**Proteome of human stem cell-derived choroid plexus organoids under normal oxygen (1 to 286 of 6305)**

Choroid plexus organoids were grown from a human stem cell line and analysed whole under healthy, normoxic conditions. The choroid plexus is a vascularised epithelial tissue within the brain ventricles that secretes cerebrospinal fluid, and organoid models of it contain a secretory epithelium together with supporting stromal cells.

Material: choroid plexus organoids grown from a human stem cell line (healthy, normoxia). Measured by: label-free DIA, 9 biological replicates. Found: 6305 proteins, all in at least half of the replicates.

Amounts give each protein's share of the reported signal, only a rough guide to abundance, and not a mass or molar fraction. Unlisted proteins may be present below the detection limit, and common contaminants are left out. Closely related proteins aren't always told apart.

1. ACTB/ACTG1 [P60709] | 3.4%
2. H2BC14 [Q99879] | 2.4%
3. H2AX/H2AC21 [P16104] | 2.1%
4. GAPDH [P04406] | 2%
5. H3-7 [Q5TEC6] | 1.9%
6. SERPINH1 [P50454] | 1.8%
7. TUBA1C [Q9BQE3] | 1.6%
8. HSPA5 [P11021] | 1.2%
9. COL3A1 [P02461] | 1.2%
10. H4C1 [P62805] | 0.96%
11. PKM [P14618] | 0.95%
12. P4HB [P07237] | 0.87%
13. ANXA2 [P07355] | 0.86%
14. COL1A1 [P02452] | 0.84%
15. PGK1 [P00558] | 0.77%
16. PDIA3 [P30101] | 0.75%
17. POTEI/ACTB/ACTG1/… [P0CG38] | 0.7%
18. LDHA [P00338] | 0.69%
19. ENO1 [P06733] | 0.68%
20. ALDOA [P04075] | 0.67%
21. MIF [P14174] | 0.6%
22. DCN [P07585] | 0.59%
23. CALR [P27797] | 0.56%
24. KRT8 [P05787] | 0.55%
25. ANXA5 [P08758] | 0.54%
26. GANAB [Q14697] | 0.53%
27. H1-4/H1-3/H1-2 [P10412] | 0.52%
28. LMNA [P02545] | 0.49%
29. HSPB1 [P04792] | 0.46%
30. SPARC [P09486] | 0.45%
31. EEF2 [P13639] | 0.44%
32. COL1A2 [P08123] | 0.44%
33. PFN1 [P07737] | 0.43%
34. FCGBP [Q9Y6R7] | 0.43%
35. HSPA8 [P11142] | 0.42%
36. PPIB [P23284] | 0.4%
37. CKB [P12277] | 0.39%
38. LGALS3BP [Q08380] | 0.39%
39. LAMB1 [P07942] | 0.39%
40. ANXA1 [P04083] | 0.38%
41. GSTP1 [P09211] | 0.38%
42. TUBB [P07437] | 0.38%
43. H3C1/H3-3A/H3C15 [P68431] | 0.38%
44. YWHAZ [P63104] | 0.37%
45. VCP [P55072] | 0.34%
46. EEF1A1/EEF1A1P5 [P68104] | 0.33%
47. HSPA9 [P38646] | 0.32%
48. LAMC1 [P11047] | 0.32%
49. FN1 [P02751] | 0.32%
50. PPIA [P62937] | 0.32%
51. ATP5F1A [P25705] | 0.31%
52. CLCA1 [A8K7I4] | 0.31%
53. DMBT1 [Q9UGM3] | 0.29%
54. HNRNPC [P07910] | 0.29%
55. TPI1 [P60174] | 0.29%
56. GSTO1 [P78417] | 0.28%
57. HSP90B1 [P14625] | 0.27%
58. HSPD1 [P10809] | 0.27%
59. EEF1A2 [Q05639] | 0.26%
60. FLNA [P21333] | 0.25%
61. ATP5F1B [P06576] | 0.25%
62. FSCN1 [Q16658] | 0.24%
63. NCL [P19338] | 0.23%
64. TUBB8B/TUBB4A/TUBB/… [A6NNZ2] | 0.23%
65. MDH2 [P40926] | 0.23%
66. KRT19 [P08727] | 0.23%
67. LDHB [P07195] | 0.23%
68. GPI [P06744] | 0.23%
69. TKT [P29401] | 0.23%
70. PDIA4 [P13667] | 0.22%
71. RPS27A/UBA52 [P62979] | 0.22%
72. IDH1 [O75874] | 0.21%
73. HNRNPU [Q00839] | 0.21%
74. P4HA1 [P13674] | 0.21%
75. AHCY [P23526] | 0.21%
76. ALDH1A1 [P00352] | 0.2%
77. SPTAN1 [Q13813] | 0.2%
78. P4HA2 [O15460] | 0.2%
79. EZR [P15311] | 0.2%
80. RAN [P62826] | 0.19%
81. RPSA [P08865] | 0.19%
82. RBP2 [P50120] | 0.19%
83. CALU [O43852] | 0.18%
84. RPL4 [P36578] | 0.18%
85. HNRNPD [Q14103] | 0.18%
86. PRDX6 [P30041] | 0.18%
87. FABP1 [P07148] | 0.17%
88. PRDX1 [Q06830] | 0.17%
89. CLIC1 [O00299] | 0.17%
90. H1-5 [P16401] | 0.17%
91. HSPA6 [P17066] | 0.17%
92. CPS1 [P31327] | 0.17%
93. FMOD [Q06828] | 0.16%
94. QPRT [Q15274] | 0.16%
95. PSMA1 [P25786] | 0.16%
96. RRBP1 [Q9P2E9] | 0.16%
97. ISYNA1 [Q9NPH2] | 0.16%
98. RACK1 [P63244] | 0.16%
99. SRSF3 [P84103] | 0.16%
100. SERPINB6 [P35237] | 0.15%
101. KRT18 [P05783] | 0.15%
102. RPL14 [P50914] | 0.15%
103. HSPA1A/HSPA1B [P0DMV8] | 0.15%
104. ABCB6 [Q9NP58] | 0.15%
105. NPEPPS [P55786] | 0.15%
106. VIM [P08670] | 0.15%
107. PLOD2 [O00469] | 0.15%
108. VCAN [P13611] | 0.15%
109. HSPA1L [P34931] | 0.14%
110. IMPDH2 [P12268] | 0.14%
111. HSP90AB1 [P08238] | 0.14%
112. GDI2 [P50395] | 0.14%
113. ANXA6 [P08133] | 0.14%
114. WARS1 [P23381] | 0.14%
115. PRDX3 [P30048] | 0.14%
116. PRDX2 [P32119] | 0.14%
117. DPYSL2 [Q16555] | 0.14%
118. PGAM2/PGAM1 [P15259] | 0.14%
119. PRDX4 [Q13162] | 0.14%
120. FLNB [O75369] | 0.14%
121. PARK7 [Q99497] | 0.14%
122. WDR1 [O75083] | 0.13%
123. PGD [P52209] | 0.13%
124. OAT [P04181] | 0.13%
125. NPM1 [P06748] | 0.13%
126. ANXA4 [P09525] | 0.13%
127. HSPE1 [P61604] | 0.13%
128. GSN [P06396] | 0.13%
129. H1-0 [P07305] | 0.13%
130. UBA1 [P22314] | 0.13%
131. TALDO1 [P37837] | 0.13%
132. PRKCSH [P14314] | 0.13%
133. RPL7A [P62424] | 0.12%
134. NHERF1 [O14745] | 0.12%
135. LMCD1 [Q9NZU5] | 0.12%
136. YWHAE [P62258] | 0.12%
137. RPL22 [P35268] | 0.12%
138. RPL18 [Q07020] | 0.12%
139. TPM4 [P67936] | 0.12%
140. SERPINB9 [P50453] | 0.12%
141. POSTN [Q15063] | 0.12%
142. MSN [P26038] | 0.12%
143. SELENBP1 [Q13228] | 0.12%
144. AKR1B1 [P15121] | 0.12%
145. LGALS3 [P17931] | 0.12%
146. ESD [P10768] | 0.12%
147. CLTC [Q00610] | 0.12%
148. ECH1 [Q13011] | 0.12%
149. S100A11 [P31949] | 0.11%
150. STIP1 [P31948] | 0.11%
151. FBLN1 [P23142] | 0.11%
152. HNRNPA2B1 [P22626] | 0.11%
153. SFPQ [P23246] | 0.11%
154. GOT2 [P00505] | 0.11%
155. TUBB4B [P68371] | 0.11%
156. COL15A1 [P39059] | 0.11%
157. HNRNPA1 [P09651] | 0.11%
158. UGDH [O60701] | 0.11%
159. CFL1 [P23528] | 0.11%
160. AGR2 [O95994] | 0.11%
161. TPP1 [O14773] | 0.11%
162. IDH2 [P48735] | 0.1%
163. ACTG2/ACTA1 [P63267] | 0.1%
164. MDH1 [P40925] | 0.1%
165. RPL5 [P46777] | 0.1%
166. TRIM28 [Q13263] | 0.1%
167. PHGDH [O43175] | 0.1%
168. SHMT2 [P34897] | 0.1%
169. RPL6 [Q02878] | 0.1%
170. FTL [P02792] | 0.1%
171. ETFB [P38117] | 0.099%
172. PGAM1 [P18669] | 0.098%
173. GARS1 [P41250] | 0.096%
174. PSMA4 [P25789] | 0.096%
175. NUTF2 [P61970] | 0.095%
176. CS [O75390] | 0.095%
177. PA2G4 [Q9UQ80] | 0.095%
178. SRSF7 [Q16629] | 0.095%
179. RPL15 [P61313] | 0.095%
180. RPL12 [P30050] | 0.094%
181. RPS25 [P62851] | 0.094%
182. VPS35 [Q96QK1] | 0.093%
183. ACO2 [Q99798] | 0.093%
184. ACAA2 [P42765] | 0.092%
185. CTSD [P07339] | 0.091%
186. FUBP3 [Q96I24] | 0.09%
187. RPL7 [P18124] | 0.09%
188. EIF5A [P63241] | 0.09%
189. MYH9 [P35579] | 0.088%
190. TXNDC5 [Q8NBS9] | 0.088%
191. H2AC20/H2AC18 [Q16777] | 0.088%
192. NME1/NME2 [P15531] | 0.088%
193. COL6A1 [P12109] | 0.088%
194. GPX1 [P07203] | 0.088%
195. LAP3 [P28838] | 0.087%
196. CTSB [P07858] | 0.087%
197. LUM [P51884] | 0.087%
198. HSPA4 [P34932] | 0.087%
199. NAGA [P17050] | 0.087%
200. LAMA1 [P25391] | 0.087%
201. GSS [P48637] | 0.087%
202. RPL10A [P62906] | 0.086%
203. TUBA4A [P68366] | 0.086%
204. XRCC6 [P12956] | 0.086%
205. LGALS1 [P09382] | 0.085%
206. AHNAK [Q09666] | 0.084%
207. UCHL1 [P09936] | 0.084%
208. S100A10 [P60903] | 0.084%
209. PAICS [P22234] | 0.084%
210. TFRC [P02786] | 0.084%
211. SEPTIN7 [Q16181] | 0.083%
212. CAST [P20810] | 0.082%
213. NAP1L1 [P55209] | 0.081%
214. COL5A1 [P20908] | 0.081%
215. NID1 [P14543] | 0.08%
216. CNDP2 [Q96KP4] | 0.08%
217. ACTR3 [P61158] | 0.079%
218. RPL8 [P62917] | 0.079%
219. MTTP [P55157] | 0.079%
220. ACTN4 [O43707] | 0.079%
221. TUBB2A/TUBB2B [Q13885] | 0.079%
222. NASP [P49321] | 0.079%
223. ANXA3 [P12429] | 0.078%
224. OLFML3 [Q9NRN5] | 0.077%
225. RPL3 [P39023] | 0.077%
226. SEPTIN2 [Q15019] | 0.077%
227. CAPZB [P47756] | 0.077%
228. GLUD1/GLUD2 [P00367] | 0.076%
229. RPL34 [P49207] | 0.076%
230. PDIA6 [Q15084] | 0.076%
231. ALDH7A1 [P49419] | 0.076%
232. PLD3 [Q8IV08] | 0.075%
233. AKR1A1 [P14550] | 0.074%
234. ST13/ST13P5 [P50502] | 0.074%
235. COL14A1 [Q05707] | 0.073%
236. SYNCRIP [O60506] | 0.073%
237. RPL18A [Q02543] | 0.072%
238. PRKDC [P78527] | 0.072%
239. KHSRP [Q92945] | 0.072%
240. RCN1 [Q15293] | 0.07%
241. SORD [Q00796] | 0.07%
242. EEF1G [P26641] | 0.07%
243. FKBP1A [P62942] | 0.069%
244. H2AC4/H2AC25 [P04908] | 0.069%
245. ERP44 [Q9BS26] | 0.069%
246. DLST [P36957] | 0.069%
247. IGFBP3 [P17936] | 0.069%
248. HSPB6 [O14558] | 0.069%
249. XRCC5 [P13010] | 0.069%
250. NARS1 [O43776] | 0.068%
251. ADH5 [P11766] | 0.068%
252. AARS1 [P49588] | 0.068%
253. GLO1 [Q04760] | 0.067%
254. ATIC [P31939] | 0.067%
255. HEXA [P06865] | 0.067%
256. PSAT1 [Q9Y617] | 0.067%
257. FBN2 [P35556] | 0.067%
258. PLS3 [P13797] | 0.066%
259. ACTR1B/ACTR1A [P42025] | 0.066%
260. GUSB [P08236] | 0.066%
261. TGFBI [Q15582] | 0.066%
262. S100A8 [P05109] | 0.065%
263. ARPC4 [P59998] | 0.065%
264. PSMA6 [P60900] | 0.065%
265. ALDH1L2 [Q3SY69] | 0.065%
266. PLOD1 [Q02809] | 0.065%
267. ANP32A [P39687] | 0.064%
268. TAGLN2 [P37802] | 0.064%
269. FLNC [Q14315] | 0.063%
270. BLVRB [P30043] | 0.063%
271. PRDX5 [P30044] | 0.063%
272. MEP1A [Q16819] | 0.062%
273. NAMPT [P43490] | 0.062%
274. MACROH2A1 [O75367] | 0.062%
275. XPNPEP1 [Q9NQW7] | 0.062%
276. PTGES3 [Q15185] | 0.062%
277. CLCA4 [Q14CN2] | 0.062%
278. ALDH2 [P05091] | 0.061%
279. H1-2 [P16403] | 0.061%, detected in 8 of 9
280. CUTA [O60888] | 0.061%
281. HNRNPK [P61978] | 0.061%
282. SUCLG2 [Q96I99] | 0.061%
283. FUBP1 [Q96AE4] | 0.061%
284. APEH [P13798] | 0.061%
285. OGDH [Q02218] | 0.061%
286. RPL13 [P26373] | 0.061%

Besides actin, histones and glycolytic enzymes, collagens I and III, decorin, SPARC and laminins rank near the top, which points to a substantial extracellular matrix component. The epithelial keratin 8 and the collagen chaperone serpin H1 are also prominent.